# TNPO2, Transportin 2, Bos taurus [A0A3Q1MEC9]

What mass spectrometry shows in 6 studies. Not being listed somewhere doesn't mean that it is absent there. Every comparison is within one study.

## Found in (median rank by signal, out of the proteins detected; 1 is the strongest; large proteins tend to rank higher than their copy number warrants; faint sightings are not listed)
  anterior pituitary — rank 1800 of 3800 (1 study)
  granulosa cells — rank 1900 of 4100 (1 study)
  myoblasts — rank 2300 of 4800 (1 study)
  submandibular gland — rank 2100 of 3100 (1 study)
  testis — rank 2900 of 4400 (1 study)
  kidney — rank 3300 of 5200 (1 study)